== nucleolar RNA binding protein, putative (Tb927.9.5320), Trypanosoma brucei ==

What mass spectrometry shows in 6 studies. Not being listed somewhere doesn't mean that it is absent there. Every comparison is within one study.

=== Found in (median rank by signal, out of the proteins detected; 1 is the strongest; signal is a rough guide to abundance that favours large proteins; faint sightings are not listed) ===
• bloodstream form: rank 360 of 3900 (1 study)
• cultured cells: rank 360 of 3700 (4 studies, 230 to 510)

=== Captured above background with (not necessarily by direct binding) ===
• anti-GFP pull-downs from procyclic-form Trypanosoma brucei brucei cells | eYFP-MVP1 pull-down vs untagged parental control, Triton X-100 low salt | 4.5x (n=3)